## NUCB1 (Nucleobindin 1) in Drosophila melanogaster

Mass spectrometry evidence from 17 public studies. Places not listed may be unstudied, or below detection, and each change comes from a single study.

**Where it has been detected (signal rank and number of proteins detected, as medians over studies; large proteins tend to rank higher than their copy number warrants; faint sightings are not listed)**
  male accessory gland: rank 250 of 1500 (1 study)
  S2R+ cells: rank 770 of 4200 (1 study)
  female reproductive tract: rank 580 of 1700 (1 study)
  prepupa: rank 1200 of 6900 (1 study)
  testis: rank 1200 of 5700 (1 study)
  larva: rank 1100 of 5100 (2 studies, 960 to 1300)
  S2 cells: rank 590 of 1400 (1 study)
  S2 cells (Drosophila melanogaster with Cricket paralysis virus): rank 620 of 1400 (1 study)
  midgut: rank 840 of 2400 (1 study)
  whole body: rank 1400 of 4900 (2 studies, 870 to 2000)
  head: rank 1600 of 5300 (3 studies, 1500 to 3200)
  flight muscle: rank 1100 of 2200 (1 study)

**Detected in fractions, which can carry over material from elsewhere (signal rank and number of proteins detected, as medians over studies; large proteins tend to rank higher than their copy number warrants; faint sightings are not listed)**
  L2-4 cells, membranes: rank 530 of 3900 (1 study)
  S2 cells, lipid droplets: rank 650 of 4100 (1 study)
  L2-4 cells, soluble nuclear extract: rank 990 of 3800 (1 study)

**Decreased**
  salm knockdown vs wild type, in indirect flight muscles of adult Drosophila melanogaster: 1.4× (n=2)

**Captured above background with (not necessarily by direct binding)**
  Golgi Mgat2-TurboID vs cytosolic V5-TurboID labeling, in NeutrAvidin pull-downs of biotinylated proteins from fat body of Drosophila melanogaster larvae 6 h after wing imaginal disc ablation: quantified only in Golgi Mgat2-TurboID (n=3)
  ER BirA*G3-ER vs cytosolic V5-TurboID labeling, in NeutrAvidin pull-downs of biotinylated proteins from fat body of Drosophila melanogaster larvae 6 h after wing imaginal disc ablation: quantified only in ER BirA*G3 (n=3)
  Golgi Mgat2-TurboID vs cytosolic V5-TurboID labeling, in NeutrAvidin pull-downs of biotinylated proteins from fat body of Drosophila melanogaster larvae 0 h after wing imaginal disc ablation: 210× (n=3)
  ER BirA*G3-ER vs cytosolic V5-TurboID labeling, in NeutrAvidin pull-downs of biotinylated proteins from fat body of Drosophila melanogaster larvae 0 h after wing imaginal disc ablation: 40× (n=3); this study has 3 more such comparisons
  dSTING-MiniTurbo pull-down vs EGFP control, in streptavidin pull-downs of biotinylated proteins from Drosophila S2 cells: 5.8× (n=6)

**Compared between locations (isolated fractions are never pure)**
  jump muscle vs flight muscle, in Drosophila melanogaster: 1.4× lower (n=2)